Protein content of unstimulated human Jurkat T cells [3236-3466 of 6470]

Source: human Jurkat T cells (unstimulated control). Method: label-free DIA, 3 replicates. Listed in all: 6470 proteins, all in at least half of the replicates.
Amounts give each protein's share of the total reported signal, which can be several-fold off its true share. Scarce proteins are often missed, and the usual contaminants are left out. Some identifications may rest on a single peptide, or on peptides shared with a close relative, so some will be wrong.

| Rank | Symbol | Protein id | Name | Abundance (ppm) |
| --- | --- | --- | --- | --- |
| 3236 | RRP36/ING2 | Q96EU6 | Ribosomal RNA processing protein 36 homolog | 27 |
| 3237 | ARLN | Q8WVX3 | Sarcoplasmic/endoplasmic reticulum calcium ATPase regulator ARLN | 27 |
| 3238 | NRBP1 | Q9UHY1 | Nuclear receptor-binding protein | 27 |
| 3239 | OGT | O15294 | UDP-N-acetylglucosamine--peptide N-acetylglucosaminyltransferase 110 kDa subunit | 27 |
| 3240 | TMEM245 | Q9H330 | Transmembrane protein 245 | 27 |
| 3241 | TMEM201 | Q5SNT2 | Transmembrane protein 201 | 27 |
| 3242 | DUSP12 | Q9UNI6 | Dual specificity protein phosphatase 12 | 27 |
| 3243 | GLA | P06280 | Alpha-galactosidase A | 27 |
| 3244 | ORC2 | Q13416 | Origin recognition complex subunit 2 | 27 |
| 3245 | VAC14 | Q08AM6 | Protein VAC14 homolog | 27 |
| 3246 | HSDL1 | Q3SXM5 | Inactive hydroxysteroid dehydrogenase-like protein 1 | 27 |
| 3247 | DDX49 | Q9Y6V7 | Probable ATP-dependent RNA helicase DDX49 | 27 |
| 3248 | UPF3B | Q9BZI7 | Regulator of nonsense transcripts 3B | 27 |
| 3249 | TRAF3IP3 | Q9Y228 | TRAF3-interacting JNK-activating modulator | 27 |
| 3250 | STEEP1 | Q9H5V9 | STING ER exit protein | 27 |
| 3251 | MRPS18C | Q9Y3D5 | Small ribosomal subunit protein bS18m | 27 |
| 3252 | DDX10 | Q13206 | Probable ATP-dependent RNA helicase DDX10 | 27 |
| 3253 | ERCC5 | P28715 | DNA excision repair protein ERCC-5 | 27 |
| 3254 | MTHFS | P49914 | 5-formyltetrahydrofolate cyclo-ligase | 27 |
| 3255 | TRIM27 | P14373 | Zinc finger protein RFP | 27 |
| 3256 | ARHGAP30 | Q7Z6I6 | Rho GTPase-activating protein 30 | 27 |
| 3257 | MAPK9 | P45984 | Mitogen-activated protein kinase 9 | 27 |
| 3258 | PRRC1 | Q96M27 | Protein PRRC1 | 27 |
| 3259 | PRIM2 | P49643 | DNA primase large subunit | 27 |
| 3260 | DLGAP5 | Q15398 | Disks large-associated protein 5 | 27 |
| 3261 | AKAP9 | Q99996 | A-kinase anchor protein 9 | 27 |
| 3262 | PATL1 | Q86TB9 | Protein PAT1 homolog 1 | 27 |
| 3263 | KRI1 | Q8N9T8 | Protein KRI1 homolog | 27 |
| 3264 | NMT2/NMT1 | O60551 | Glycylpeptide N-tetradecanoyltransferase 2 | 27 |
| 3265 | MRTFB | Q9ULH7 | Myocardin-related transcription factor B | 27 |
| 3266 | PSEN1 | P49768 | Presenilin-1 | 27 |
| 3267 | PCBD2 | Q9H0N5 | Pterin-4-alpha-carbinolamine dehydratase 2 | 27 |
| 3268 | NUSAP1 | Q9BXS6 | Nucleolar and spindle-associated protein 1 | 27 |
| 3269 | OTOF | Q9HC10 | Otoferlin | 27 |
| 3270 | BRK1 | Q8WUW1 | Protein BRICK1 | 27 |
| 3271 | MRPL37 | Q9BZE1 | Large ribosomal subunit protein mL37 | 27 |
| 3272 | USP24 | Q9UPU5 | Ubiquitin carboxyl-terminal hydrolase 24 | 27 |
| 3273 | SEPTIN11 | Q9NVA2 | Septin-11 | 27 |
| 3274 | FERMT2 | Q96AC1 | Fermitin family homolog 2 | 27 |
| 3275 | STK3 | Q13188 | Serine/threonine-protein kinase 3 | 27 |
| 3276 | ABCF3 | Q9NUQ8 | ATP-binding cassette sub-family F member 3 | 27 |
| 3277 | RNF169 | Q8NCN4 | E3 ubiquitin-protein ligase RNF169 | 27 |
| 3278 | CSRP1 | P21291 | Cysteine and glycine-rich protein 1 | 27 |
| 3279 | MARCHF5 | Q9NX47 | E3 ubiquitin-protein ligase MARCHF5 | 27 |
| 3280 | NUP43 | Q8NFH3 | Nucleoporin Nup43 | 27 |
| 3281 | DYNLL2 | Q96FJ2 | Dynein light chain 2, cytoplasmic | 27 |
| 3282 | MRPL1 | Q9BYD6 | Large ribosomal subunit protein uL1m | 27 |
| 3283 | HECTD1 | Q9ULT8 | E3 ubiquitin-protein ligase HECTD1 | 27 |
| 3284 | PIGT | Q969N2 | GPI-anchor transamidase component PIGT | 27 |
| 3285 | AHCYL2 | Q96HN2 | Adenosylhomocysteinase 3 | 27 |
| 3286 | GLB1 | P16278 | Beta-galactosidase | 27 |
| 3287 | TMEM209 | Q96SK2 | Transmembrane protein 209 | 27 |
| 3288 | CRLF3 | Q8IUI8 | Cytokine receptor-like factor 3 | 27 |
| 3289 | SSNA1 | O43805 | Microtubule nucleation factor SSNA1 | 26 |
| 3290 | RIDA | P52758 | 2-iminobutanoate/2-iminopropanoate deaminase | 26 |
| 3291 | GIMAP6/GIMAP4 | Q6P9H5 | GTPase IMAP family member 6 | 26 |
| 3292 | PFN3 | P60673 | Profilin-3 | 26 |
| 3293 | NT5C3B | Q969T7 | 7-methylguanosine phosphate-specific 5'-nucleotidase | 26 |
| 3294 | GEMIN6 | Q8WXD5 | Gem-associated protein 6 | 26 |
| 3295 | MPI | P34949 | Mannose-6-phosphate isomerase | 26 |
| 3296 | POLR1B | Q9H9Y6 | DNA-directed RNA polymerase I subunit RPA2 | 26 |
| 3297 | NDUFA7 | O95182 | NADH dehydrogenase [ubiquinone] 1 alpha subcomplex subunit 7 | 26 |
| 3298 | GPSM3 | Q9Y4H4 | G-protein-signaling modulator 3 | 26 |
| 3299 | MCCC2 | Q9HCC0 | Methylcrotonoyl-CoA carboxylase beta chain, mitochondrial | 26 |
| 3300 | GTF2E2 | P29084 | Transcription initiation factor IIE subunit beta | 26 |
| 3301 | KGD4 | P82909 | Alpha-ketoglutarate dehydrogenase component 4 | 26 |
| 3302 | LARP4 | Q71RC2 | La-related protein 4 | 26 |
| 3303 | GBE1 | Q04446 | 1,4-alpha-glucan-branching enzyme | 26 |
| 3304 | REXO4 | Q9GZR2 | RNA exonuclease 4 | 26 |
| 3305 | INTS3 | Q68E01 | Integrator complex subunit 3 | 26 |
| 3306 | GTF2A2 | P52657 | Transcription initiation factor IIA subunit 2 | 26 |
| 3307 | NME4 | O00746 | Nucleoside diphosphate kinase, mitochondrial | 26 |
| 3308 | SELENOT | P62341 | Thioredoxin reductase-like selenoprotein T | 26 |
| 3309 | CHURC1 | Q8WUH1 | Protein Churchill | 26 |
| 3310 | SMAP2 | Q8WU79 | Stromal membrane-associated protein 2 | 26 |
| 3311 | CCND3 | P30281 | G1/S-specific cyclin-D3 | 26 |
| 3312 | HSD17B12 | Q53GQ0 | Very-long-chain 3-oxoacyl-CoA reductase | 26 |
| 3313 | NQO2 | P16083 | Ribosyldihydronicotinamide dehydrogenase [quinone] | 26 |
| 3314 | WNK1 | Q9H4A3 | Serine/threonine-protein kinase WNK1 | 26 |
| 3315 | GBP1 | P32455 | Guanylate-binding protein 1 | 26 |
| 3316 | GCFC2 | P16383 | Intron Large complex component GCFC2 | 26 |
| 3317 | NXF1 | Q9UBU9 | Nuclear RNA export factor 1 | 26 |
| 3318 | FAM98C | Q17RN3 | Protein FAM98C | 26 |
| 3319 | POLR2G | P62487 | DNA-directed RNA polymerase II subunit RPB7 | 26 |
| 3320 | RASA2 | Q15283 | Ras GTPase-activating protein 2 | 26 |
| 3321 | SCYL2 | Q6P3W7 | SCY1-like protein 2 | 26 |
| 3322 | DHX35 | Q9H5Z1 | Probable ATP-dependent RNA helicase DHX35 | 26 |
| 3323 | CTDSPL2 | Q05D32 | CTD small phosphatase-like protein 2 | 26 |
| 3324 | PIK3CG | P48736 | Phosphatidylinositol 4,5-bisphosphate 3-kinase catalytic subunit gamma isoform | 26 |
| 3325 | GEMIN5 | Q8TEQ6 | Gem-associated protein 5 | 26 |
| 3326 | CD1E | P15812 | T-cell surface glycoprotein CD1e, membrane-associated | 26 |
| 3327 | GBF1 | Q92538 | Golgi-specific brefeldin A-resistance guanine nucleotide exchange factor 1 | 26 |
| 3328 | MICAL1 | Q8TDZ2 | [F-actin]-monooxygenase MICAL1 | 26 |
| 3329 | CRBN | Q96SW2 | Protein cereblon | 26 |
| 3330 | NOL6 | Q9H6R4 | Nucleolar protein 6 | 26 |
| 3331 | VARS2 | Q5ST30 | Valine--tRNA ligase, mitochondrial | 26 |
| 3332 | MECR | Q9BV79 | Enoyl-[acyl-carrier-protein] reductase, mitochondrial | 26 |
| 3333 | AKAP8 | O43823 | A-kinase anchor protein 8 | 26 |
| 3334 | CDC27 | P30260 | Cell division cycle protein 27 homolog | 26 |
| 3335 | KLHDC4 | Q8TBB5 | Kelch domain-containing protein 4 | 26 |
| 3336 | NDEL1/NDE1 | Q9GZM8 | Nuclear distribution protein nudE-like 1 | 26 |
| 3337 | HAUS1 | Q96CS2 | HAUS augmin-like complex subunit 1 | 26 |
| 3338 | KTI12 | Q96EK9 | Protein KTI12 homolog | 26 |
| 3339 | LIMD2/LIMA1 | Q9BT23 | LIM domain-containing protein 2 | 26 |
| 3340 | G6PC3 | Q9BUM1 | Glucose-6-phosphatase 3 | 26 |
| 3341 | WASHC4 | Q2M389 | WASH complex subunit 4 | 26 |
| 3342 | SDAD1 | Q9NVU7 | Protein SDA1 homolog | 26 |
| 3343 | GEMIN2 | O14893 | Gem-associated protein 2 | 26 |
| 3344 | INTS12 | Q96CB8 | Integrator complex subunit 12 | 26 |
| 3345 | SIPA1 | Q96FS4 | Signal-induced proliferation-associated protein 1 | 26 |
| 3346 | CAMK2G/CAMK2D | Q13555 | Calcium/calmodulin-dependent protein kinase type II subunit gamma | 26 |
| 3347 | DYNLT1 | P63172 | Dynein light chain Tctex-type 1 | 26 |
| 3348 | CCDC47 | Q96A33 | PAT complex subunit CCDC47 | 26 |
| 3349 | MBP | P02686 | Myelin basic protein | 26 |
| 3350 | KLC4 | Q9NSK0 | Kinesin light chain 4 | 26 |
| 3351 | DHX8 | Q14562 | ATP-dependent RNA helicase DHX8 | 26 |
| 3352 | CHEK2 | O96017 | Serine/threonine-protein kinase Chk2 | 26 |
| 3353 | MAP3K20 | Q9NYL2 | Mitogen-activated protein kinase kinase kinase 20 | 26 |
| 3354 | AKR1C3 | P42330 | Aldo-keto reductase family 1 member C3 | 26 |
| 3355 | CYBC1 | Q9BQA9 | Cytochrome b-245 chaperone 1 | 26 |
| 3356 | LGALSL | Q3ZCW2 | Galectin-related protein | 25 |
| 3357 | LACTB | P83111 | Serine beta-lactamase-like protein LACTB, mitochondrial | 25 |
| 3358 | CST7 | O76096 | Cystatin-F | 25 |
| 3359 | FAM98A | Q8NCA5 | Protein FAM98A | 25 |
| 3360 | ERCC2 | P18074 | General transcription and DNA repair factor IIH helicase subunit XPD | 25 |
| 3361 | RSRC1 | Q96IZ7 | Serine/Arginine-related protein 53 | 25 |
| 3362 | BCL2L1 | Q07817 | Bcl-2-like protein 1 | 25 |
| 3363 | RAB2B | Q8WUD1 | Ras-related protein Rab-2B | 25 |
| 3364 | CARMIL2 | Q6F5E8 | Capping protein, Arp2/3 and myosin-I linker protein 2 | 25 |
| 3365 | POLR2M | Q6EEV4 | DNA-directed RNA polymerase II subunit GRINL1A, isoforms 4/5 | 25 |
| 3366 | GGPS1 | O95749 | Geranylgeranyl pyrophosphate synthase | 25 |
| 3367 | GCDH | Q92947 | Glutaryl-CoA dehydrogenase, mitochondrial | 25 |
| 3368 | COG5 | Q9UP83 | Conserved oligomeric Golgi complex subunit 5 | 25 |
| 3369 | MAP3K4 | Q9Y6R4 | Mitogen-activated protein kinase kinase kinase 4 | 25 |
| 3370 | CC2D1B | Q5T0F9 | Coiled-coil and C2 domain-containing protein 1B | 25 |
| 3371 | HSPA13 | P48723 | Heat shock 70 kDa protein 13 | 25 |
| 3372 | SURF1 | Q15526 | Surfeit locus protein 1 | 25 |
| 3373 | PHKG2 | P15735 | Phosphorylase b kinase gamma catalytic chain, liver/testis isoform | 25 |
| 3374 | MED28 | Q9H204 | Mediator of RNA polymerase II transcription subunit 28 | 25 |
| 3375 | OPA3 | Q9H6K4 | Optic atrophy 3 protein | 25 |
| 3376 | CNPY3 | Q9BT09 | Protein canopy homolog 3 | 25 |
| 3377 | CASP7 | P55210 | Caspase-7 | 25 |
| 3378 | MCMBP | Q9BTE3 | Mini-chromosome maintenance complex-binding protein | 25 |
| 3379 | MTOR | P42345 | Serine/threonine-protein kinase mTOR | 25 |
| 3380 | SRA1 | Q9HD15 | Steroid receptor RNA activator 1 | 25 |
| 3381 | EXOC5 | O00471 | Exocyst complex component 5 | 25 |
| 3382 | MLH1 | P40692 | DNA mismatch repair protein Mlh1 | 25 |
| 3383 | ACSF2 | Q96CM8 | Medium-chain acyl-CoA ligase ACSF2, mitochondrial | 25 |
| 3384 | SPTLC2 | O15270 | Serine palmitoyltransferase 2 | 25 |
| 3385 | FMNL1 | O95466 | Formin-like protein 1 | 25 |
| 3386 | TRAM1 | Q15629 | Translocating chain-associated membrane protein 1 | 25 |
| 3387 | HDGFL3 | Q9Y3E1 | Hepatoma-derived growth factor-related protein 3 | 25 |
| 3388 | STRN4 | Q9NRL3 | Striatin-4 | 25 |
| 3389 | AIRIM | Q9NX04 | AFG2-interacting ribosome maturation factor | 25 |
| 3390 | PDLIM2 | Q96JY6 | PDZ and LIM domain protein 2 | 25 |
| 3391 | SETD3 | Q86TU7 | Actin-histidine N-methyltransferase | 25 |
| 3392 | DYNC1LI2 | O43237 | Cytoplasmic dynein 1 light intermediate chain 2 | 25 |
| 3393 | FXR2 | P51116 | RNA-binding protein FXR2 | 25 |
| 3394 | DUSP3 | P51452 | Dual specificity protein phosphatase 3 | 25 |
| 3395 | TRIM65 | Q6PJ69 | E3 ubiquitin-protein ligase TRIM65 | 25 |
| 3396 | ZCCHC3 | Q9NUD5 | Zinc finger CCHC domain-containing protein 3 | 25 |
| 3397 | TIMM17B | O60830 | Mitochondrial import inner membrane translocase subunit Tim17-B | 25 |
| 3398 | RNF130 | Q86XS8 | E3 ubiquitin-protein ligase RNF130 | 25 |
| 3399 | ERCC6L | Q2NKX8 | DNA excision repair protein ERCC-6-like | 25 |
| 3400 | EARS2 | Q5JPH6 | Nondiscriminating glutamyl-tRNA synthetase EARS2, mitochondrial | 25 |
| 3401 | FMR1 | Q06787 | Fragile X messenger ribonucleoprotein 1 | 25 |
| 3402 | FAM76B | Q5HYJ3 | Protein FAM76B | 25 |
| 3403 | PCLAF | Q15004 | PCNA-associated factor | 25 |
| 3404 | POLR3F | Q9H1D9 | DNA-directed RNA polymerase III subunit RPC6 | 25 |
| 3405 | MRPL13 | Q9BYD1 | Large ribosomal subunit protein uL13m | 25 |
| 3406 | HDAC4 | P56524 | Histone deacetylase 4 | 25 |
| 3407 | HIP1R | O75146 | Huntingtin-interacting protein 1-related protein | 25 |
| 3408 | PDPR | Q8NCN5 | Pyruvate dehydrogenase phosphatase regulatory subunit, mitochondrial | 25 |
| 3409 | MED27 | Q6P2C8 | Mediator of RNA polymerase II transcription subunit 27 | 25 |
| 3410 | ARMC10 | Q8N2F6 | Armadillo repeat-containing protein 10 | 25 |
| 3411 | SIGMAR1 | Q99720 | Sigma non-opioid intracellular receptor 1 | 25 |
| 3412 | SNAPIN | O95295 | SNARE-associated protein Snapin | 25 |
| 3413 | TK1 | P04183 | Thymidine kinase, cytosolic | 25 |
| 3414 | AGAP2 | Q99490 | Arf-GAP with GTPase, ANK repeat and PH domain-containing protein 2 | 25 |
| 3415 | LDLR | P01130 | Low-density lipoprotein receptor | 25 |
| 3416 | SDF4 | Q9BRK5 | 45 kDa calcium-binding protein | 25 |
| 3417 | TEX30 | Q5JUR7 | Testis-expressed protein 30 | 25 |
| 3418 | LRRC40 | Q9H9A6 | Leucine-rich repeat-containing protein 40 | 25 |
| 3419 | ARHGAP17 | Q68EM7 | Rho GTPase-activating protein 17 | 25 |
| 3420 | GLE1 | Q53GS7 | mRNA export factor GLE1 | 25 |
| 3421 | RBMS1 | P29558 | RNA-binding motif, single-stranded-interacting protein 1 | 25 |
| 3422 | UBE2F | Q969M7 | NEDD8-conjugating enzyme UBE2F | 25 |
| 3423 | C1orf122 | Q6ZSJ8 | Uncharacterized protein C1orf122 | 25 |
| 3424 | PRIM1 | P49642 | DNA primase small subunit | 25 |
| 3425 | ZNF207 | O43670 | BUB3-interacting and GLEBS motif-containing protein ZNF207 | 25 |
| 3426 | YTHDC2 | Q9H6S0 | 3'-5' RNA helicase YTHDC2 | 25 |
| 3427 | SH3KBP1 | Q96B97 | SH3 domain-containing kinase-binding protein 1 | 25 |
| 3428 | SURF6 | O75683 | Surfeit locus protein 6 | 25 |
| 3429 | MCFD2 | Q8NI22 | Multiple coagulation factor deficiency protein 2 | 25 |
| 3430 | SCYL1 | Q96KG9 | N-terminal kinase-like protein | 25 |
| 3431 | MIPEP | Q99797 | Mitochondrial intermediate peptidase | 25 |
| 3432 | RHBDD2 | Q6NTF9 | Rhomboid domain-containing protein 2 | 25 |
| 3433 | TOR1A | O14656 | Torsin-1A | 25 |
| 3434 | DERA | Q9Y315 | Deoxyribose-phosphate aldolase | 25 |
| 3435 | CCDC25 | Q86WR0 | Coiled-coil domain-containing protein 25 | 25 |
| 3436 | ZNF148 | Q9UQR1 | Zinc finger protein 148 | 25 |
| 3437 | AASS | Q9UDR5 | Alpha-aminoadipic semialdehyde synthase, mitochondrial | 25 |
| 3438 | GTF2E1 | P29083 | General transcription factor IIE subunit 1 | 25 |
| 3439 | INTS1 | Q8N201 | Integrator complex subunit 1 | 25 |
| 3440 | P3H1 | Q32P28 | Prolyl 3-hydroxylase 1 | 25 |
| 3441 | LANCL2 | Q9NS86 | LanC-like protein 2 | 25 |
| 3442 | PURB | Q96QR8 | Transcriptional regulator protein Pur-beta | 25 |
| 3443 | SUDS3 | Q9H7L9 | Sin3 histone deacetylase corepressor complex component SDS3 | 24 |
| 3444 | RTN4IP1 | Q8WWV3 | NAD(P)H oxidoreductase RTN4IP1, mitochondrial | 24 |
| 3445 | CLPTM1 | O96005 | Putative lipid scramblase CLPTM1 | 24 |
| 3446 | PIP4K2B | P78356 | Phosphatidylinositol 5-phosphate 4-kinase type-2 beta | 24 |
| 3447 | SLC4A7 | Q9Y6M7 | Sodium bicarbonate cotransporter 3 | 24 |
| 3448 | EIF1AX | P47813 | Eukaryotic translation initiation factor 1A, X-chromosomal | 24 |
| 3449 | ATL2 | Q8NHH9 | Atlastin-2 | 24 |
| 3450 | USP4/USP15 | Q13107 | Ubiquitin carboxyl-terminal hydrolase 4 | 24 |
| 3451 | INTS7 | Q9NVH2 | Integrator complex subunit 7 | 24 |
| 3452 | FTH1 | P02794 | Ferritin heavy chain | 24 |
| 3453 | ATP6V0A2 | Q9Y487 | V-type proton ATPase 116 kDa subunit a 2 | 24 |
| 3454 | PYCR3 | Q53H96 | Pyrroline-5-carboxylate reductase 3 | 24 |
| 3455 | PDXDC1 | Q6P996 | Pyridoxal-dependent decarboxylase domain-containing protein 1 | 24 |
| 3456 | ORMDL2/ORMDL3/ORMDL1 | Q53FV1 | ORM1-like protein 2 | 24 |
| 3457 | MAPKAPK3 | Q16644 | MAP kinase-activated protein kinase 3 | 24 |
| 3458 | LARP1B/LARP1 | Q659C4 | La-related protein 1B | 24 |
| 3459 | SEC24B | O95487 | Protein transport protein Sec24B | 24 |
| 3460 | EGLN1 | Q9GZT9 | Egl nine homolog 1 | 24 |
| 3461 | PAXBP1 | Q9Y5B6 | PAX3- and PAX7-binding protein 1 | 24 |
| 3462 | SLC30A7 | Q8NEW0 | Zinc transporter 7 | 24 |
| 3463 | OAS3 | Q9Y6K5 | 2'-5'-oligoadenylate synthase 3 | 24 |
| 3464 | URI1 | O94763 | Unconventional prefoldin RPB5 interactor 1 | 24 |
| 3465 | GGA3/GGA2/GGA1 | Q9NZ52 | ADP-ribosylation factor-binding protein GGA3 | 24 |
| 3466 | ANKRD54 | Q6NXT1 | Ankyrin repeat domain-containing protein 54 | 24 |